## Tnni1, Troponin I, slow skeletal muscle in Rattus norvegicus

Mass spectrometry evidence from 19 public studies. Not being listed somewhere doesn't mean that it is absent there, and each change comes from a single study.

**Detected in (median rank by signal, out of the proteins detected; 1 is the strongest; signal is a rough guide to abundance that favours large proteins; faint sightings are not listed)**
atrial cardiomyocytes [#53 of 4400 (1 study)]
muscle [#51 of 1400 (1 study)]
primitive heart tube [#120 of 7100 (1 study)]
skeletal muscle [#96 of 2600 (2 studies, 68 to 120)]
tibialis anterior muscle [#70 of 640 (1 study)]
cardiomyocytes [#220 of 3000 (3 studies, 130 to 1200)]
plantaris muscle [#190 of 1100 (1 study)]
gastrocnemius muscle [#140 of 400 (1 study)]
heart ventricle [#420 of 2100 (1 study)]
cardiomyocyte-neuron co-culture [#810 of 2500 (1 study)]
heart primordium [#3100 of 7200 (1 study)]
heart [#3000 of 6400 (3 studies, 2600 to 4200)]

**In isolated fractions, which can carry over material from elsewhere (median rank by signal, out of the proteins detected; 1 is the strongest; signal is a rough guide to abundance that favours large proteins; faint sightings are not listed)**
cardiomyocytes, membranes and myofilaments [#300 of 1500 (1 study)]

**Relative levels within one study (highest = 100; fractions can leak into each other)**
skeletal muscle 100

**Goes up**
after vs before heartbeat initiation at E10.0, in heart primordia of Wistar rat embryos at embryonic day 10.0: 1.9× (n=3)
1 day of differentiation vs undifferentiated myoblasts, in membrane-enriched fraction of rat L6 myoblast cell line differentiated into myotubes: 2.1× (n=3)
3 days of differentiation vs undifferentiated myoblasts, in membrane-enriched fraction of rat L6 myoblast cell line differentiated into myotubes: 3× (n=3)
7-day myotubes vs undifferentiated myoblasts, in membrane-enriched fraction of rat L6 myoblast cell line differentiated into myotubes: 2.1× (n=3)

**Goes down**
Rbm20 knockout vs wild type, in ventricular heart tissue of 3-week-old rats: 3.9× (n=8)

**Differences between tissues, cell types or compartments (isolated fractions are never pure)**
cardiac fibroblasts vs cardiomyocytes, in Rattus norvegicus: quantified only in cardiomyocytes (n=3)
defect callus with scaffold vs contralateral bone, diabetic rats, 21 days, in femoral bone tissue of rats: 2× higher (n=4)
skeletal muscle vs liver, both fresh frozen, in Rattus norvegicus: quantified only in muscle frozen (n=4)
skeletal muscle vs heart, in Rattus norvegicus: quantified only in muscle (n=8, technical repeats)
leg muscle vs kidney, in Rattus norvegicus: quantified only in leg muscle (n=4)